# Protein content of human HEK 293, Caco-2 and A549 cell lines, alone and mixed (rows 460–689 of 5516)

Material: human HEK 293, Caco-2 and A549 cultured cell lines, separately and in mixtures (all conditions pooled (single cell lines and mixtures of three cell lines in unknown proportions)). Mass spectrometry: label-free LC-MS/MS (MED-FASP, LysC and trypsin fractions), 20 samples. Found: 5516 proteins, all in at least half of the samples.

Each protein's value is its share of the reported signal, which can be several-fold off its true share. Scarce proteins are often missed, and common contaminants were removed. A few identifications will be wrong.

Rank	Symbol	Accession	Name	Abundance (%)	Seen in
460	MYOF	Q9NZM1	Myoferlin	0.043	20/20
461	MKI67	P46013	Proliferation marker protein Ki-67	0.043	20/20
462	UBA2	Q9UBT2	SUMO-activating enzyme subunit 2	0.043	20/20
463	APMAP	Q9HDC9	Adipocyte plasma membrane-associated protein	0.043	20/20
464	ARHGDIA	P52565	Rho GDP-dissociation inhibitor 1	0.043	20/20
465	PNP	P00491	Purine nucleoside phosphorylase	0.043	20/20
466	SLC7A5	Q01650	Large neutral amino acids transporter small subunit 1	0.043	20/20
467	CCAR2	Q8N163	Cell cycle and apoptosis regulator protein 2	0.043	20/20
468	RAB5C	P51148	Ras-related protein Rab-5C	0.043	20/20
469	GOT1	P17174	Aspartate aminotransferase, cytoplasmic	0.043	20/20
470	HACD3	Q9P035	Very-long-chain (3R)-3-hydroxyacyl-CoA dehydratase 3	0.043	20/20
471	MAT2A	P31153	S-adenosylmethionine synthase isoform type-2	0.043	20/20
472	PSMA6	P60900	Proteasome subunit alpha type-6	0.043	20/20
473	NASP	P49321	Nuclear autoantigenic sperm protein	0.042	20/20
474	GTPBP4	Q9BZE4	GTP-binding protein 4	0.042	20/20
475	BAG6	P46379	Large proline-rich protein BAG6	0.042	20/20
476	HSD17B4	P51659	Peroxisomal multifunctional enzyme type 2	0.042	20/20
477	RPL9	P32969	Large ribosomal subunit protein uL6	0.042	20/20
478	HDLBP	Q00341	Vigilin	0.042	20/20
479	MYL12A	P19105	Myosin regulatory light chain 12A	0.042	20/20
480	ETFB	P38117	Electron transfer flavoprotein subunit beta	0.042	20/20
481	DHCR7	Q9UBM7	7-dehydrocholesterol reductase	0.042	20/20
482	NUDC	Q9Y266	Nuclear migration protein nudC	0.042	20/20
483	TXNDC5	Q8NBS9	Thioredoxin domain-containing protein 5	0.042	20/20
484	AIFM1	O95831	Apoptosis-inducing factor 1, mitochondrial	0.042	20/20
485	RPS10	P46783	Small ribosomal subunit protein eS10	0.042	20/20
486	HSD17B10	Q99714	3-hydroxyacyl-CoA dehydrogenase type-2	0.042	20/20
487	HMGB1	P09429	High mobility group protein B1	0.041	20/20
488	CA12	O43570	Carbonic anhydrase 12	0.041	19/20
489	CORO1C	Q9ULV4	Coronin-1C	0.041	20/20
490	ALDH2	P05091	Aldehyde dehydrogenase, mitochondrial	0.041	20/20
491	DLD	P09622	Dihydrolipoyl dehydrogenase, mitochondrial	0.041	20/20
492	ERP29	P30040	Endoplasmic reticulum resident protein 29	0.041	20/20
493	SRSF2	Q01130	Serine/arginine-rich splicing factor 2	0.041	20/20
494	RANBP2	P49792	E3 SUMO-protein ligase RanBP2	0.041	20/20
495	EIF3M	Q7L2H7	Eukaryotic translation initiation factor 3 subunit M	0.041	20/20
496	AP2A1	O95782	AP-2 complex subunit alpha-1	0.041	20/20
497	SEC61A1	P61619	Protein transport protein Sec61 subunit alpha isoform 1	0.041	20/20
498	PSMC3	P17980	26S proteasome regulatory subunit 6A	0.04	20/20
499	DDX46	Q7L014	Probable ATP-dependent RNA helicase DDX46	0.04	20/20
500	FARSA	Q9Y285	Phenylalanine--tRNA ligase alpha subunit	0.04	20/20
501	RTN4	Q9NQC3	Reticulon-4	0.04	20/20
502	SMARCA5	O60264	SWI/SNF-related matrix-associated actin-dependent regulator of chromatin subfamily A member 5	0.04	20/20
503	RPS26/RPS26P11	P62854	Small ribosomal subunit protein eS26	0.04	20/20
504	EIF3L	Q9Y262	Eukaryotic translation initiation factor 3 subunit L	0.04	20/20
505	XPO7	Q9UIA9	Exportin-7	0.04	20/20
506	BUB3	O43684	Mitotic checkpoint protein BUB3	0.04	20/20
507	RNF213	Q63HN8	E3 ubiquitin-protein ligase RNF213	0.04	20/20
508	SEPTIN2	Q15019	Septin-2	0.04	20/20
509	LCP1	P13796	Plastin-2	0.04	20/20
510	ETF1	P62495	Eukaryotic peptide chain release factor subunit 1	0.04	20/20
511	ST13/ST13P5/ST13P4	P50502	Hsc70-interacting protein	0.04	20/20
512	WDR1	O75083	WD repeat-containing protein 1	0.04	20/20
513	ATP5PO	P48047	ATP synthase peripheral stalk subunit OSCP, mitochondrial	0.04	20/20
514	HNRNPF	P52597	Heterogeneous nuclear ribonucleoprotein F	0.04	20/20
515	PYGB	P11216	Glycogen phosphorylase, brain form	0.04	20/20
516	PELP1	Q8IZL8	Proline-, glutamic acid- and leucine-rich protein 1	0.039	20/20
517	SF3B2	Q13435	Splicing factor 3B subunit 2	0.039	20/20
518	SRP14	P37108	Signal recognition particle 14 kDa protein	0.039	20/20
519	S100A10	P60903	Protein S100-A10	0.039	20/20
520	AP1G1	O43747	AP-1 complex subunit gamma-1	0.039	20/20
521	RPS15	P62841	Small ribosomal subunit protein uS19	0.039	20/20
522	RPL28	P46779	Large ribosomal subunit protein eL28	0.039	20/20
523	RPL19	P84098	Large ribosomal subunit protein eL19	0.039	20/20
524	LSS	P48449	Lanosterol synthase	0.039	20/20
525	SLC25A13	Q9UJS0	Electrogenic aspartate/glutamate antiporter SLC25A13, mitochondrial	0.039	20/20
526	SRP72	O76094	Signal recognition particle subunit SRP72	0.039	20/20
527	TPM1	P09493	Tropomyosin alpha-1 chain	0.038	20/20
528	PSMC4	P43686	26S proteasome regulatory subunit 6B	0.038	20/20
529	ATP5F1C	P36542	ATP synthase F(1) complex subunit gamma, mitochondrial	0.038	20/20
530	S100A4	P26447	Protein S100-A4	0.038	20/20
531	MARCKS	P29966	Myristoylated alanine-rich C-kinase substrate	0.038	20/20
532	GSR	P00390	Glutathione reductase, mitochondrial	0.038	20/20
533	PSMC2	P35998	26S proteasome regulatory subunit 7	0.038	20/20
534	ATP1B1	P05026	Sodium/potassium-transporting ATPase subunit beta-1	0.038	20/20
535	MTCH2	Q9Y6C9	Mitochondrial carrier homolog 2	0.038	20/20
536	ALDH3A2	P51648	Aldehyde dehydrogenase family 3 member A2	0.038	20/20
537	RPL29	P47914	Large ribosomal subunit protein eL29	0.038	20/20
538	NOP56	O00567	Nucleolar protein 56	0.038	20/20
539	PSME1	Q06323	Proteasome activator complex subunit 1	0.038	20/20
540	PSMC5	P62195	26S proteasome regulatory subunit 8	0.038	20/20
541	TXNRD1	Q16881	Thioredoxin reductase 1, cytoplasmic	0.038	20/20
542	AP2B1	P63010	AP-2 complex subunit beta	0.038	20/20
543	MDH1	P40925	Malate dehydrogenase, cytoplasmic	0.037	20/20
544	B4DLN1	B4DLN1	Mitochondrial dicarboxylate carrier	0.037	20/20
545	PRDX5	P30044	Peroxiredoxin-5, mitochondrial	0.037	20/20
546	MAP4	E7EVA0	Microtubule-associated protein	0.037	20/20
547	PSMA2	P25787	Proteasome subunit alpha type-2	0.037	20/20
548	SMC1A	Q14683	Structural maintenance of chromosomes protein 1A	0.037	20/20
549	PDCD11	Q14690	Protein RRP5 homolog	0.037	20/20
550	EPPK1	P58107	Epiplakin	0.037	20/20
551	COX5A	P20674	Cytochrome c oxidase subunit 5A, mitochondrial	0.037	20/20
552	PSMA5	P28066	Proteasome subunit alpha type-5	0.037	20/20
553	CPSF6	Q16630	Cleavage and polyadenylation specificity factor subunit 6	0.037	20/20
554	ANP32B	Q92688	Acidic leucine-rich nuclear phosphoprotein 32 family member B	0.037	20/20
555	STAT1	P42224	Signal transducer and activator of transcription 1-alpha/beta	0.037	20/20
556	APOE	P02649	Apolipoprotein E	0.037	20/20
557	FDPS	P14324	Farnesyl pyrophosphate synthase	0.037	20/20
558	CAPZB	P47756	F-actin-capping protein subunit beta	0.037	20/20
559	PSMD12	O00232	26S proteasome non-ATPase regulatory subunit 12	0.037	20/20
560	KPNA2	P52292	Importin subunit alpha-1	0.036	20/20
561	GLS	O94925	Glutaminase kidney isoform, mitochondrial	0.036	20/20
562	GLRX3	O76003	Glutaredoxin-3	0.036	20/20
563	RTCB	Q9Y3I0	RNA-splicing ligase RtcB homolog	0.036	20/20
564	PGAM5	Q96HS1	Serine/threonine-protein phosphatase PGAM5, mitochondrial	0.036	20/20
565	TAF15	Q92804	TATA-binding protein-associated factor 2N	0.036	20/20
566	RPL27A	P46776	Large ribosomal subunit protein uL15	0.036	20/20
567	DPYSL2	Q16555	Dihydropyrimidinase-related protein 2	0.036	20/20
568	EML4	Q9HC35	Echinoderm microtubule-associated protein-like 4	0.036	20/20
569	DIAPH1	O60610	Protein diaphanous homolog 1	0.036	20/20
570	PSME2	Q9UL46	Proteasome activator complex subunit 2	0.036	20/20
571	HMGCS1	Q01581	Hydroxymethylglutaryl-CoA synthase, cytoplasmic	0.036	20/20
572	TPD52L2	O43399	Tumor protein D54	0.036	20/20
573	SLC25A24	Q6NUK1	Mitochondrial adenyl nucleotide antiporter SLC25A24	0.036	20/20
574	RPL23A	P62750	Large ribosomal subunit protein uL23	0.036	20/20
575	HADHB	P55084	Trifunctional enzyme subunit beta, mitochondrial	0.036	20/20
576	RTTN	Q86VV8	Rotatin	0.036	13/20
577	RPL31	P62899	Large ribosomal subunit protein eL31	0.036	20/20
578	DAD1	P61803	Dolichyl-diphosphooligosaccharide--protein glycosyltransferase subunit DAD1	0.036	20/20
579	ANXA7	P20073	Annexin A7	0.036	20/20
580	CTSD	P07339	Cathepsin D	0.036	20/20
581	NAT10	Q9H0A0	RNA cytidine acetyltransferase	0.035	20/20
582	LRP2	P98164	Low-density lipoprotein receptor-related protein 2	0.035	20/20
583	ACTR3	P61158	Actin-related protein 3	0.035	20/20
584	CAPRIN1	Q14444	Caprin-1	0.035	20/20
585	OLA1	Q9NTK5	Obg-like ATPase 1	0.035	20/20
586	UBQLN1	Q9UMX0	Ubiquilin-1	0.035	20/20
587	CALU	O43852	Calumenin	0.035	20/20
588	ECI1	P42126	Enoyl-CoA delta isomerase 1, mitochondrial	0.035	20/20
589	FEN1	P39748	Flap endonuclease 1	0.035	20/20
590	NUP93	Q8N1F7	Nuclear pore complex protein Nup93	0.035	20/20
591	RAB7A	P51149	Ras-related protein Rab-7a	0.035	20/20
592	ITGB1	P05556	Integrin beta-1	0.034	20/20
593	NAA15	Q9BXJ9	N-alpha-acetyltransferase 15, NatA auxiliary subunit	0.034	20/20
594	ARCN1	P48444	Coatomer subunit delta	0.034	20/20
595	BSG	P35613	Basigin	0.034	20/20
596	CTTN	Q14247	Src substrate cortactin	0.034	20/20
597	MAPRE1	Q15691	Microtubule-associated protein RP/EB family member 1	0.034	20/20
598	NAMPT	P43490	Nicotinamide phosphoribosyltransferase	0.034	20/20
599	LMNB2	J9JID7		0.034	20/20
600	ACADVL	P49748	Very long-chain specific acyl-CoA dehydrogenase, mitochondrial	0.034	20/20
601	SMC4	Q9NTJ3	Structural maintenance of chromosomes protein 4	0.034	20/20
602	GARS1	P41250	Glycine--tRNA ligase	0.034	20/20
603	FLNC	Q14315	Filamin-C	0.034	20/20
604	RAB10	P61026	Ras-related protein Rab-10	0.033	20/20
605	EIF5B	O60841	Eukaryotic translation initiation factor 5B	0.033	20/20
606	PDLIM1	O00151	PDZ and LIM domain protein 1	0.033	20/20
607	MYO1B	O43795	Unconventional myosin-Ib	0.033	20/20
608	HARS1	P12081	Histidine--tRNA ligase, cytoplasmic	0.033	20/20
609	GNB1	P62873	Guanine nucleotide-binding protein G(I)/G(S)/G(T) subunit beta-1	0.033	20/20
610	ABCE1	P61221	ATP-binding cassette sub-family E member 1	0.033	20/20
611	ACAA2	P42765	3-ketoacyl-CoA thiolase, mitochondrial	0.033	20/20
612	APRT	P07741	Adenine phosphoribosyltransferase	0.033	20/20
613	SARS1	P49591	Serine--tRNA ligase, cytoplasmic	0.033	20/20
614	MDN1	Q9NU22	Midasin	0.033	20/20
615	PTMA	P06454	Prothymosin alpha	0.033	20/20
616	DLAT	P10515	Dihydrolipoyllysine-residue acetyltransferase component of pyruvate dehydrogenase complex, mitochondrial	0.033	20/20
617	RPS24	P62847	Small ribosomal subunit protein eS24	0.033	20/20
618	ARPC2	O15144	Actin-related protein 2/3 complex subunit 2	0.033	20/20
619	IARS2	Q9NSE4	Isoleucine--tRNA ligase, mitochondrial	0.033	20/20
620	EIF2S1	P05198	Eukaryotic translation initiation factor 2 subunit 1	0.033	20/20
621	SF3A3	Q12874	Splicing factor 3A subunit 3	0.033	20/20
622	DBN1	Q16643	Drebrin	0.033	20/20
623	PGLS	O95336	6-phosphogluconolactonase	0.032	20/20
624	RPS25	P62851	Small ribosomal subunit protein eS25	0.032	20/20
625	CKAP5	Q14008	Cytoskeleton-associated protein 5	0.032	20/20
626	UGP2	Q16851	UTP--glucose-1-phosphate uridylyltransferase	0.032	20/20
627	BZW1	Q7L1Q6	eIF5-mimic protein 2	0.032	20/20
628	RRP12	Q5JTH9	RRP12-like protein	0.032	20/20
629	HDGF	P51858	Hepatoma-derived growth factor	0.032	20/20
630	NSDHL	Q15738	Sterol-4-alpha-carboxylate 3-dehydrogenase, decarboxylating	0.032	20/20
631	PSME3	P61289	Proteasome activator complex subunit 3	0.032	20/20
632	MSH6	P52701	DNA mismatch repair protein Msh6	0.032	20/20
633	PRDX3	P30048	Thioredoxin-dependent peroxide reductase, mitochondrial	0.032	20/20
634	CHORDC1	Q9UHD1	Cysteine and histidine-rich domain-containing protein 1	0.032	20/20
635	RAC1	P63000	Ras-related C3 botulinum toxin substrate 1	0.032	20/20
636	PCYOX1	Q9UHG3	Prenylcysteine oxidase 1	0.032	20/20
637	CAPNS1	P04632	Calpain small subunit 1	0.032	20/20
638	TMEM97	Q5BJF2	Sigma intracellular receptor 2	0.032	20/20
639	SURF4	O15260	Surfeit locus protein 4	0.032	20/20
640	ANXA11	P50995	Annexin A11	0.032	20/20
641	SNRPD2	P62316	Small nuclear ribonucleoprotein Sm D2	0.032	20/20
642	SUB1	P53999	Activated RNA polymerase II transcriptional coactivator p15	0.032	20/20
643	NOP2	P46087	28S rRNA (cytosine(4447)-C(5))-methyltransferase	0.031	20/20
644	DARS2	Q6PI48	Aspartate--tRNA ligase, mitochondrial	0.031	20/20
645	LBR	Q14739	Delta(14)-sterol reductase LBR	0.031	20/20
646	SLC25A11	Q02978	Mitochondrial 2-oxoglutarate/malate carrier protein	0.031	20/20
647	SRP9	P49458	Signal recognition particle 9 kDa protein	0.031	20/20
648	UQCRC1	P31930	Cytochrome b-c1 complex subunit 1, mitochondrial	0.031	20/20
649	DEK	P35659	Protein DEK	0.031	20/20
650	DDX6	P26196	Probable ATP-dependent RNA helicase DDX6	0.031	20/20
651	RALY	Q9UKM9	RNA-binding protein Raly	0.031	20/20
652	CAPN1	P07384	Calpain-1 catalytic subunit	0.031	20/20
653	MGST1	P10620	Microsomal glutathione S-transferase 1	0.031	20/20
654	NSUN2	Q08J23	RNA cytosine C(5)-methyltransferase NSUN2	0.031	20/20
655	RPL23	P62829	Large ribosomal subunit protein uL14	0.031	20/20
656	TMPO	P42166	Lamina-associated polypeptide 2, isoform alpha	0.031	20/20
657	GLG1	Q92896	Golgi apparatus protein 1	0.031	20/20
658	KHDRBS1	Q07666	KH domain-containing, RNA-binding, signal transduction-associated protein 1	0.031	20/20
659	SRRM2	Q9UQ35	Serine/arginine repetitive matrix protein 2	0.031	20/20
660	CUL4B	Q13620	Cullin-4B	0.031	20/20
661	EPS8L2	Q9H6S3	Epidermal growth factor receptor kinase substrate 8-like protein 2	0.031	20/20
662	HEATR1	Q9H583	HEAT repeat-containing protein 1	0.031	20/20
663	MAP1B	P46821	Microtubule-associated protein 1B	0.031	20/20
664	SMC2	O95347	Structural maintenance of chromosomes protein 2	0.031	20/20
665	RCN1	Q15293	Reticulocalbin-1	0.031	20/20
666	CPNE1	Q99829	Copine-1	0.031	20/20
667	SRRT	Q9BXP5	Serrate RNA effector molecule homolog	0.03	20/20
668	FKBP3	Q00688	Peptidyl-prolyl cis-trans isomerase FKBP3	0.03	20/20
669	PFKL	P17858	ATP-dependent 6-phosphofructokinase, liver type	0.03	20/20
670	LRRC47	Q8N1G4	Leucine-rich repeat-containing protein 47	0.03	20/20
671	SSBP1	Q04837	Single-stranded DNA-binding protein, mitochondrial	0.03	20/20
672	CYFIP1	Q7L576	Cytoplasmic FMR1-interacting protein 1	0.03	20/20
673	NCKAP1	Q9Y2A7	Nck-associated protein 1	0.03	20/20
674	TM9SF3	Q9HD45	Transmembrane 9 superfamily member 3	0.03	20/20
675	ERO1A	Q96HE7	ERO1-like protein alpha	0.03	20/20
676	H2AZ1/H2AZ2	P0C0S5	Histone H2A.Z	0.03	20/20
677	ATP6V1A	P38606	V-type proton ATPase catalytic subunit A	0.03	20/20
678	WDR11	Q9BZH6	WD repeat-containing protein 11	0.03	20/20
679	EIF2S2	P20042	Eukaryotic translation initiation factor 2 subunit 2	0.03	20/20
680	SEC23A	Q15436	Protein transport protein Sec23A	0.03	20/20
681	CTPS1	P17812	CTP synthase 1	0.03	20/20
682	FN1	P02751	Fibronectin	0.03	20/20
683	LMAN1	P49257	Protein ERGIC-53	0.03	20/20
684	UBE2L3	P68036	Ubiquitin-conjugating enzyme E2 L3	0.03	20/20
685	TMEM109	Q9BVC6	Voltage-gated monoatomic cation channel TMEM109	0.03	20/20
686	EEA1	Q15075	Early endosome antigen 1	0.03	20/20
687	SLC2A1	P11166	Solute carrier family 2, facilitated glucose transporter member 1	0.03	20/20
688	FH	P07954	Fumarate hydratase, mitochondrial	0.03	20/20
689	RPL35	P42766	Large ribosomal subunit protein uL29	0.03	20/20